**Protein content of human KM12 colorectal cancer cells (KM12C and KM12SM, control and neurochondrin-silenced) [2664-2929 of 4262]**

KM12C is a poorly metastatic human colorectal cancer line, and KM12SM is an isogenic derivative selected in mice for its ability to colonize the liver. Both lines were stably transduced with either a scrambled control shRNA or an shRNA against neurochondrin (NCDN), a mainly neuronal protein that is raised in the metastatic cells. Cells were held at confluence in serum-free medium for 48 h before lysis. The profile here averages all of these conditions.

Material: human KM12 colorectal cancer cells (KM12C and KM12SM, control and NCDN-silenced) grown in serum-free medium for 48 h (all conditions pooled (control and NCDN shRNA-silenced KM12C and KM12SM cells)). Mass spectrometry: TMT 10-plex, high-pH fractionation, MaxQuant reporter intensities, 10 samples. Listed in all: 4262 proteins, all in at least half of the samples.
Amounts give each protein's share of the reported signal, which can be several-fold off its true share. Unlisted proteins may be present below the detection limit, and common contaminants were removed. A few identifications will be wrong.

rank	gene_name	accession	protein	amount (ppm)
2664	OGT	O15294	UDP-N-acetylglucosamine--peptide N-acetylglucosaminyltransferase 110 kDa subunit	43
2665	RBM42	Q9BTD8	RNA-binding protein 42	43
2666	EIPR1	Q53HC9	EARP and GARP complex-interacting protein 1	43
2667	SCAMP3	O14828	Secretory carrier-associated membrane protein 3	43
2668	GTPBP6	O43824	Putative GTP-binding protein 6	43
2669	SRM	P19623	Spermidine synthase	43
2670	DCAF13	Q9NV06	DDB1- and CUL4-associated factor 13	43
2671	STX10	O60499	Syntaxin-10	43
2672	FYTTD1	Q96QD9	UAP56-interacting factor	43
2673	ATL2	Q8NHH9	Atlastin-2	43
2674	DCK	P27707	Deoxycytidine kinase	43
2675	SNRPE	P62304	Small nuclear ribonucleoprotein E	43
2676	CNN3	Q15417	Calponin-3	42
2677	ESF1	Q9H501	ESF1 homolog	42
2678	TLK1	Q9UKI8	Serine/threonine-protein kinase tousled-like 1	42
2679	GNS	P15586	N-acetylglucosamine-6-sulfatase	42
2680	TMED5	Q9Y3A6	Transmembrane emp24 domain-containing protein 5	42
2681	GLA	P06280	Alpha-galactosidase A	42
2682	CARNMT1	Q8N4J0	Carnosine N-methyltransferase	42
2683	PPP1R10	Q96QC0	Serine/threonine-protein phosphatase 1 regulatory subunit 10	42
2684	UTP23	Q9BRU9	rRNA-processing protein UTP23 homolog	42
2685	ATP5F1D	P30049	ATP synthase F(1) complex subunit delta, mitochondrial	42
2686	MPI	P34949	Mannose-6-phosphate isomerase	42
2687	AGPAT2	O15120	1-acyl-sn-glycerol-3-phosphate acyltransferase beta	41
2688	CDK7	P50613	Cyclin-dependent kinase 7	41
2689	OS9	Q13438	Protein OS-9	41
2690	PHKB	Q93100	Phosphorylase b kinase regulatory subunit beta	41
2691	SCAF8	Q9UPN6	SR-related and CTD-associated factor 8	41
2692	IGBP1	P78318	Immunoglobulin-binding protein 1	41
2693	PHLDA1	Q8WV24	Pleckstrin homology-like domain family A member 1	41
2694	MPZL1	O95297	Myelin protein zero-like protein 1	41
2695	TGFBI	Q15582	Transforming growth factor-beta-induced protein ig-h3	41
2696	AGFG1	P52594	Arf-GAP domain and FG repeat-containing protein 1	41
2697	COG4	Q9H9E3	Conserved oligomeric Golgi complex subunit 4	41
2698	UBE3A	Q05086	Ubiquitin-protein ligase E3A	41
2699	FOXRED1	Q96CU9	FAD-dependent oxidoreductase domain-containing protein 1	41
2700	KIF3B	O15066	Kinesin-like protein KIF3B	41
2701	ITPK1	Q13572	Inositol-tetrakisphosphate 1-kinase	41
2702	TFB2M	Q9H5Q4	Dimethyladenosine transferase 2, mitochondrial	41
2703	SYPL1	Q16563	Synaptophysin-like protein 1	41
2704	GMFB	P60983	Glia maturation factor beta	41
2705	EDC3	Q96F86	Enhancer of mRNA-decapping protein 3	41
2706	CHD1L	Q86WJ1	Chromodomain-helicase-DNA-binding protein 1-like	40
2707	TOR1AIP2	Q8NFQ8	Torsin-1A-interacting protein 2	40
2708	RPL7L1	Q6DKI1	Ribosomal protein uL30-like	40
2709	MCAT	Q8IVS2	Malonyl-CoA-acyl carrier protein transacylase, mitochondrial	40
2710	NCK1	P16333	SH2/SH3 adapter protein NCK1	40
2711	MRPS33	Q9Y291	Small ribosomal subunit protein mS33	40
2712	USP24	Q9UPU5	Ubiquitin carboxyl-terminal hydrolase 24	40
2713	ENAH	Q8N8S7	Protein enabled homolog	40
2714	ETFDH	Q16134	Electron transfer flavoprotein-ubiquinone oxidoreductase, mitochondrial	40
2715	SPCS3	P61009	Signal peptidase complex subunit 3	40
2716	SCYL1	Q96KG9	N-terminal kinase-like protein	40
2717	IPO4	Q8TEX9	Importin-4	40
2718	GOSR1	O95249	Golgi SNAP receptor complex member 1	40
2719	ARFGEF3	Q5TH69	Brefeldin A-inhibited guanine nucleotide-exchange protein 3	40
2720	SHC1	P29353	SHC-transforming protein 1	40
2721	TAX1BP1	Q86VP1	Tax1-binding protein 1	40
2722	BAG6	P46379	Large proline-rich protein BAG6	40
2723	FASTKD2	Q9NYY8	FAST kinase domain-containing protein 2, mitochondrial	40
2724	SF3B6	Q9Y3B4	Splicing factor 3B subunit 6	40
2725	NSA2	O95478	Ribosome biogenesis protein NSA2 homolog	40
2726	SETD2	Q9BYW2	Histone-lysine N-methyltransferase SETD2	40
2727	FBXO7	Q9Y3I1	F-box only protein 7	40
2728	TPM2	P07951	Tropomyosin beta chain	40
2729	PHF23	Q9BUL5	PHD finger protein 23	40
2730	TRMT11	Q7Z4G4	tRNA (guanine(10)-N(2))-methyltransferase TRMT11	39
2731	GEMIN4	P57678	Gem-associated protein 4	39
2732	DENND10/DENND10P1	Q8TCE6	DENN domain-containing protein 10	39
2733	NDUFAF4	Q9P032	NADH dehydrogenase [ubiquinone] 1 alpha subcomplex assembly factor 4	39
2734	HS1BP3	Q53T59	HCLS1-binding protein 3	39
2735	DAPK3	O43293	Death-associated protein kinase 3	39
2736	GRK2	P25098	Beta-adrenergic receptor kinase 1	39
2737	KRT20	P35900	Keratin, type I cytoskeletal 20	39
2738	MICU1	Q9BPX6	Calcium uptake protein 1, mitochondrial	39
2739	ATG5	Q9H1Y0	Autophagy protein 5	39
2740	BMP2K	Q9NSY1	BMP-2-inducible protein kinase	39
2741	PLK1	P53350	Serine/threonine-protein kinase PLK1	39
2742	PAK1IP1	Q9NWT1	p21-activated protein kinase-interacting protein 1	39
2743	DNAAF5	Q86Y56	Dynein axonemal assembly factor 5	39
2744	MAP3K7	O43318	Mitogen-activated protein kinase kinase kinase 7	39
2745	WDR70	Q9NW82	WD repeat-containing protein 70	39
2746	MYO5C	Q9NQX4	Unconventional myosin-Vc	39
2747	COQ6	Q9Y2Z9	Ubiquinone biosynthesis monooxygenase COQ6, mitochondrial	39
2748	PPP2R5E	Q16537	Serine/threonine-protein phosphatase 2A 56 kDa regulatory subunit epsilon isoform	39
2749	PNPLA6	Q8IY17	Patatin-like phospholipase domain-containing protein 6	39
2750	EYA3	Q99504	Protein phosphatase EYA3	39
2751	NAGK	Q9UJ70	N-acetyl-D-glucosamine kinase	39
2752	AUH	Q13825	Methylglutaconyl-CoA hydratase, mitochondrial	39
2753	CSNK1A1/CSNK1A1L	P48729	Casein kinase I isoform alpha	39
2754	PPP1R21	Q6ZMI0	Protein phosphatase 1 regulatory subunit 21	39
2755	SLC1A4	P43007	Neutral amino acid transporter A	39
2756	DTX3L	Q8TDB6	E3 ubiquitin-protein ligase DTX3L	38
2757	ARL6IP4	Q66PJ3	ADP-ribosylation factor-like protein 6-interacting protein 4	38
2758	NAXD	Q8IW45	ATP-dependent (S)-NAD(P)H-hydrate dehydratase	38
2759	SNTB2	Q13425	Beta-2-syntrophin	38
2760	ISOC1	Q96CN7	Isochorismatase domain-containing protein 1	38
2761	SLC17A5	Q9NRA2	Sialin	38
2762	ERI1	Q8IV48	3'-5' exoribonuclease 1	38
2763	DMXL2	Q8TDJ6	DmX-like protein 2	38
2764	SPAG5	Q96R06	Sperm-associated antigen 5	38
2765	SH3BP4	Q9P0V3	SH3 domain-binding protein 4	38
2766	TOP2B	Q02880	DNA topoisomerase 2-beta	38
2767	HACD2	Q6Y1H2	Very-long-chain (3R)-3-hydroxyacyl-CoA dehydratase 2	38
2768	BAG5	Q9UL15	BAG family molecular chaperone regulator 5	38
2769	NOL10	Q9BSC4	Nucleolar protein 10	38
2770	CSTF2T	Q9H0L4	Cleavage stimulation factor subunit 2 tau variant	38
2771	MRPL51	Q4U2R6	Large ribosomal subunit protein mL51	38
2772	DHX16	O60231	Pre-mRNA-splicing factor ATP-dependent RNA helicase DHX16	38
2773	CALM3/CALM2/CALM1	P0DP25	Calmodulin-3	38
2774	EXOC5	O00471	Exocyst complex component 5	38
2775	ACAD10	Q6JQN1	Acyl-CoA dehydrogenase family member 10	37
2776	BCL2L13	Q9BXK5	Bcl-2-like protein 13	37
2777	KIAA1671	Q9BY89	Uncharacterized protein KIAA1671	37
2778	RARS2	Q5T160	Probable arginine--tRNA ligase, mitochondrial	37
2779	RTN3	O95197	Reticulon-3	37
2780	ABRAXAS2	Q15018	BRISC complex subunit Abraxas 2	37
2781	DLG3	Q92796	Disks large homolog 3	37
2782	SPATS2	Q86XZ4	Spermatogenesis-associated serine-rich protein 2	37
2783	OSBPL1A	Q9BXW6	Oxysterol-binding protein-related protein 1	37
2784	TOE1	Q96GM8	Target of EGR1 protein 1	37
2785	TXNDC9	O14530	Thioredoxin domain-containing protein 9	37
2786	HNRNPH3	P31942	Heterogeneous nuclear ribonucleoprotein H3	37
2787	TAOK3	Q9H2K8	Serine/threonine-protein kinase TAO3	37
2788	MAPK14	Q16539	Mitogen-activated protein kinase 14	37
2789	AMMECR1L/AMMECR1	Q6DCA0	AMMECR1-like protein	37
2790	CPOX	P36551	Oxygen-dependent coproporphyrinogen-III oxidase, mitochondrial	37
2791	KDSR	Q06136	3-ketodihydrosphingosine reductase	37
2792	MAPKAP1	Q9BPZ7	Target of rapamycin complex 2 subunit MAPKAP1	37
2793	PIP4K2B	P78356	Phosphatidylinositol 5-phosphate 4-kinase type-2 beta	37
2794	LSM7	Q9UK45	U6 snRNA-associated Sm-like protein LSm7	37
2795	PPWD1	Q96BP3	Peptidylprolyl isomerase domain and WD repeat-containing protein 1	37
2796	PPP1R13L	Q8WUF5	RelA-associated inhibitor	37
2797	ITSN2	Q9NZM3	Intersectin-2	37
2798	SCO1	O75880	Protein SCO1 homolog, mitochondrial	37
2799	TOM1L1	O75674	TOM1-like protein 1	37
2800	UBE2Z	Q9H832	Ubiquitin-conjugating enzyme E2 Z	37
2801	STRIP1	Q5VSL9	Striatin-interacting protein 1	37
2802	SLC44A1	Q8WWI5	Choline transporter-like protein 1	37
2803	FAM118B	Q9BPY3	Protein FAM118B	37
2804	FIP1L1	Q6UN15	Pre-mRNA 3'-end-processing factor FIP1	37
2805	EIF1/EIF1B	P41567	Eukaryotic translation initiation factor 1	37
2806	SRPK1	Q96SB4	SRSF protein kinase 1	37
2807	MECR	Q9BV79	Enoyl-[acyl-carrier-protein] reductase, mitochondrial	36
2808	CUX1	P39880	Homeobox protein cut-like 1	36
2809	ERLEC1	Q96DZ1	Endoplasmic reticulum lectin 1	36
2810	MIX23	Q4VC31	Protein MIX23	36
2811	SEPTIN10	Q9P0V9	Septin-10	36
2812	FBP1	P09467	Fructose-1,6-bisphosphatase 1	36
2813	DIPK2A	Q8NDZ4	Divergent protein kinase domain 2A	36
2814	TTL	Q8NG68	Tubulin--tyrosine ligase	36
2815	SULF2	Q8IWU5	Extracellular sulfatase Sulf-2	36
2816	AKAP13	Q12802	A-kinase anchor protein 13	36
2817	ZNF318	Q5VUA4	Zinc finger protein 318	36
2818	FANCD2	Q9BXW9	Fanconi anemia group D2 protein	36
2819	CNNM4/CNNM2	Q6P4Q7	Metal transporter CNNM4	36
2820	CLCC1	Q96S66	Chloride channel CLIC-like protein 1	36
2821	URB2	Q14146	Unhealthy ribosome biogenesis protein 2 homolog	36
2822	PLPP2	O43688	Phospholipid phosphatase 2	36
2823	SLC12A7	Q9Y666	Solute carrier family 12 member 7	36
2824	PDCD2L	Q9BRP1	Programmed cell death protein 2-like	36
2825	UXT	Q9UBK9	Protein UXT	36
2826	AZGP1	P25311	Zinc-alpha-2-glycoprotein	36
2827	SH3GLB2	Q9NR46	Endophilin-B2	36
2828	GGH	Q92820	Gamma-glutamyl hydrolase	36
2829	TBXAS1	P24557	Thromboxane-A synthase	36
2830	ARAF	P10398	Serine/threonine-protein kinase A-Raf	36
2831	SCLY	Q96I15	Selenocysteine lyase	36
2832	SLMAP	Q14BN4	Sarcolemmal membrane-associated protein	36
2833	SCARB1	Q8WTV0	Scavenger receptor class B member 1	36
2834	PDF	Q9HBH1	Peptide deformylase, mitochondrial	36
2835	MSH3	P20585	DNA mismatch repair protein Msh3	36
2836	AGO1/AGO3/AGO4	Q9UL18	Protein argonaute-1	35
2837	DDI2	Q5TDH0	Protein DDI1 homolog 2	35
2838	LNPK	Q9C0E8	Endoplasmic reticulum junction formation protein lunapark	35
2839	TSEN34	Q9BSV6	tRNA-splicing endonuclease subunit Sen34	35
2840	RAB27A	P51159	Ras-related protein Rab-27A	35
2841	MGME1	Q9BQP7	Mitochondrial genome maintenance exonuclease 1	35
2842	GK/GK3	P32189	Glycerol kinase	35
2843	DPF2	Q92785	Zinc finger protein ubi-d4	35
2844	ERGIC2	Q96RQ1	Endoplasmic reticulum-Golgi intermediate compartment protein 2	35
2845	PML	P29590	Protein PML	35
2846	ANAPC5	Q9UJX4	Anaphase-promoting complex subunit 5	35
2847	FAM98B	Q52LJ0	Protein FAM98B	35
2848	MPC2	O95563	Mitochondrial pyruvate carrier 2	35
2849	TUT7	Q5VYS8	Terminal uridylyltransferase 7	35
2850	RBM15B	Q8NDT2	Putative RNA-binding protein 15B	35
2851	KIFC1	Q9BW19	Kinesin-like protein KIFC1	35
2852	SARG	Q9BW04	Specifically androgen-regulated gene protein	35
2853	TBC1D24	Q9ULP9	TBC1 domain family member 24	35
2854	YTHDF1	Q9BYJ9	YTH domain-containing family protein 1	35
2855	CLCN3	P51790	H(+)/Cl(-) exchange transporter 3	35
2856	AKT1	P31749	RAC-alpha serine/threonine-protein kinase	35
2857	EXOC6B	Q9Y2D4	Exocyst complex component 6B	35
2858	METTL16	Q86W50	RNA N(6)-adenosine-methyltransferase METTL16	35
2859	TACO1	Q9BSH4	Translational activator of cytochrome c oxidase 1	35
2860	TOLLIP	Q9H0E2	Toll-interacting protein	35
2861	UBQLN1	Q9UMX0	Ubiquilin-1	34
2862	STAT6	P42226	Signal transducer and activator of transcription 6	34
2863	ALG9	Q9H6U8	Alpha-1,2-mannosyltransferase ALG9	34
2864	YTHDF3	Q7Z739	YTH domain-containing family protein 3	34
2865	PPP2CB	P62714	Serine/threonine-protein phosphatase 2A catalytic subunit beta isoform	34
2866	TPBG	Q13641	Trophoblast glycoprotein	34
2867	UCHL3	P15374	Ubiquitin carboxyl-terminal hydrolase isozyme L3	34
2868	MRPL48	Q96GC5	Large ribosomal subunit protein mL48	34
2869	MRPL32	Q9BYC8	Large ribosomal subunit protein bL32m	34
2870	RNF213	Q63HN8	E3 ubiquitin-protein ligase RNF213	34
2871	DCP1A	Q9NPI6	mRNA-decapping enzyme 1A	34
2872	SEMA4B	Q9NPR2	Semaphorin-4B	34
2873	LTV1	Q96GA3	Protein LTV1 homolog	34
2874	NCSTN	Q92542	Nicastrin	34
2875	SETD7	Q8WTS6	Histone-lysine N-methyltransferase SETD7	34
2876	TXNDC17	Q9BRA2	Thioredoxin domain-containing protein 17	34
2877	ABL1	P00519	Tyrosine-protein kinase ABL1	34
2878	UTP4	Q969X6	U3 small nucleolar RNA-associated protein 4 homolog	34
2879	IKBIP	Q70UQ0	Inhibitor of nuclear factor kappa-B kinase-interacting protein	34
2880	L1RE1	Q9UN81	LINE-1 retrotransposable element ORF1 protein	34
2881	ARAP1	Q96P48	Arf-GAP with Rho-GAP domain, ANK repeat and PH domain-containing protein 1	34
2882	KIF23	Q02241	Kinesin-like protein KIF23	34
2883	PKP4	Q99569	Plakophilin-4	34
2884	PCCB	P05166	Propionyl-CoA carboxylase beta chain, mitochondrial	34
2885	DUS2	Q9NX74	tRNA-dihydrouridine(20) synthase [NAD(P)+]-like	34
2886	TMA16	Q96EY4	Translation machinery-associated protein 16	34
2887	CHLSN	Q9BRJ6	Protein cholesin	33
2888	MIA2/CTAGE1	Q96PC5	Melanoma inhibitory activity protein 2	33
2889	GNB1	P62873	Guanine nucleotide-binding protein G(I)/G(S)/G(T) subunit beta-1	33
2890	CFDP1	Q9UEE9	Craniofacial development protein 1	33
2891	CRNKL1	Q9BZJ0	Crooked neck-like protein 1	33
2892	PLCB4	Q15147	1-phosphatidylinositol 4,5-bisphosphate phosphodiesterase beta-4	33
2893	DEPTOR	Q8TB45	DEP domain-containing mTOR-interacting protein	33
2894	ATP5PF	P18859	ATP synthase peripheral stalk subunit F6, mitochondrial	33
2895	INTS11	Q5TA45	Integrator complex subunit 11	33
2896	DHX57	Q6P158	Putative ATP-dependent RNA helicase DHX57	33
2897	AAK1	Q2M2I8	AP2-associated protein kinase 1	33
2898	CDIPT	O14735	CDP-diacylglycerol--inositol 3-phosphatidyltransferase	33
2899	WASHC4	Q2M389	WASH complex subunit 4	33
2900	LAMB3	Q13751	Laminin subunit beta-3	33
2901	SDF2L1	Q9HCN8	Stromal cell-derived factor 2-like protein 1	33
2902	ATP5MG	O75964	ATP synthase F(0) complex subunit g, mitochondrial	33
2903	TSNAX	Q99598	Translin-associated protein X	33
2904	ATE1	O95260	Arginyl-tRNA--protein transferase 1	33
2905	RBM33	Q96EV2	RNA-binding protein 33	33
2906	MBD3	O95983	Methyl-CpG-binding domain protein 3	33
2907	CAAP1	Q9H8G2	Caspase activity and apoptosis inhibitor 1	33
2908	SNX12	Q9UMY4	Sorting nexin-12	33
2909	DAD1	P61803	Dolichyl-diphosphooligosaccharide--protein glycosyltransferase subunit DAD1	33
2910	ELMO2	Q96JJ3	Engulfment and cell motility protein 2	33
2911	WBP2	Q969T9	WW domain-binding protein 2	33
2912	THOC6	Q86W42	THO complex subunit 6	33
2913	CIRBP	Q14011	Cold-inducible RNA-binding protein	33
2914	ZNF148	Q9UQR1	Zinc finger protein 148	32
2915	KIF22	Q14807	Kinesin-like protein KIF22	32
2916	TIMM23	O14925	Mitochondrial import inner membrane translocase subunit Tim23	32
2917	AK6	Q9Y3D8	Adenylate kinase isoenzyme 6	32
2918	LAMTOR3	Q9UHA4	Ragulator complex protein LAMTOR3	32
2919	ANKRD13A	Q8IZ07	Ankyrin repeat domain-containing protein 13A	32
2920	MSI2	Q96DH6	RNA-binding protein Musashi homolog 2	32
2921	TM9SF2	Q99805	Transmembrane 9 superfamily member 2	32
2922	RPLP2	P05387	Large ribosomal subunit protein P2	32
2923	PDXK	O00764	Pyridoxal kinase	32
2924	LPCAT1	Q8NF37	Lysophosphatidylcholine acyltransferase 1	32
2925	PEF1	Q9UBV8	Peflin	32
2926	LYPLA2	O95372	Acyl-protein thioesterase 2	32
2927	FAM234A	Q9H0X4	Protein FAM234A	32
2928	PANK4	Q9NVE7	4'-phosphopantetheine phosphatase	32
2929	FZD6	O60353	Frizzled-6	32